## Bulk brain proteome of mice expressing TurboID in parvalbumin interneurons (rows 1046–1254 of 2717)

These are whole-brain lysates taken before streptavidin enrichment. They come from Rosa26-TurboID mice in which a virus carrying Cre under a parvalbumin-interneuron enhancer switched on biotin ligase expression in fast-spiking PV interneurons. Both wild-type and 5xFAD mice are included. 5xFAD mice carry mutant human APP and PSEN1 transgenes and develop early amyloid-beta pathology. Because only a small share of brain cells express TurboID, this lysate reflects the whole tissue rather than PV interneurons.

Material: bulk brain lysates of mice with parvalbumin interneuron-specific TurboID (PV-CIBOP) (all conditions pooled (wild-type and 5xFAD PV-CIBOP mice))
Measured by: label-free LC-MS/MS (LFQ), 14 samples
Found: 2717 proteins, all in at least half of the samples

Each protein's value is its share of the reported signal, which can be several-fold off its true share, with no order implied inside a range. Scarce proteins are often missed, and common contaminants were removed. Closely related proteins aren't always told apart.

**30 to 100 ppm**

Abi1
Acad9
Aco1
Acyp1
Adcy5
Agk
Aifm1
Ak5
Akr7a2
Aldh9a1
Ap1g1
Ap3m2
Apmap
Apoa1
Arhgef7
Arl3
Arl6ip5
Asap1
Ass1
Atp5f1e
Begain
Bola2
Cacybp
Camk4
Capza1
Cbx3
Cd200
Cdh13
Cenpv
Cnksr2
Cnpy2
Cops5
Coro2b
Cox7a2
Cox7c
Crip2
Cst3
Cstb
Cul5
Cyb5a
Cyp46a1
Cyria
Dctn3
Dctn4
Ddost
Dgkb
Dst
Dync1i1
Efr3b
Eif1/Eif1b
Eif2s1
Eif2s3x/Eif2s3y
Elavl1
Eloc
Eprs1
Erh
Erlin2
Exoc7
Exog
Fabp7
Fahd2a
Farp1
Farsb
Fdps
Fkbp2
Fkbp3
Fkbp4
G6pdx
Gars1
Gmps
Gnl1
Gps1
Gpx4
Grin2a
Gsk3a
Gsn
Gspt1/Gspt2
Gsr
Gsta4
Hdhd2
Hectd4
Hgs
Hibadh
Hmox2
Hnrnpab
Hpcal1
Hsd17b12
Htt
Ilf2
Inpp4a
Ipo5
Iqsec2
Itsn1
Kctd16
Khdrbs1
Lin7a
Llgl1
Lmnb2
Lonp1
Lrrc7
Lxn
Macroh2a2
Mat2a
Me1
Me3
Mpc2
Mpst
Mthfd1
Myef2
Naxd
Nckipsd
Ndufa11
Ndufb1
Ndufb6
Ndufv3
Nedd8
Nlgn2
Nme1
Nptx1
Ntrk2
Numbl
Osbpl1a
Pa2g4
Pacsin2
Pccb
Pcmt1
Pcyox1
Pdap1
Pdia4
Pgd
Phpt1
Pibf1
Pin1
Pip4k2c
Pitpnm1
Pld3
Plxna4
Por
Ppib
Ppm1a
Ppp1ca
Ppp1cc
Ppp2r5d
Prepl
Prkar1b
Prkcsh
Prpsap2
Prxl2a
Psma4
Psmb1
Psmb2
Psmc3
Psmc6
Pspc1
Ptms
Ptpn11
Rab5b
Rapgef2
Rapgef4
Rbbp9
Relch
Rgs6
Rhot1
Rpl15
Rpl19
Rpl22
Rpl23
Rpl24
Rpl30
Rpl34
Rpl9
Rpn2
Rps15a
Rps27
Rps28
Scamp5
Sec23a
Septin2
Snrnp70
Snrpd1
Snx2
Snx27
Snx3
Src
Srsf2
Srsf7
Stam
Strn
Stxbp5
Sugt1
Synm
Syt2
Tecpr1
Tecr
Tmem65
Trio
Txn2
Ube2l3
Ube2m
Ubqln2
Ubxn6
Uso1
Vcl
Vgf
Wars1
Wdr37
Wdr47
Xpo7
Zc2hc1a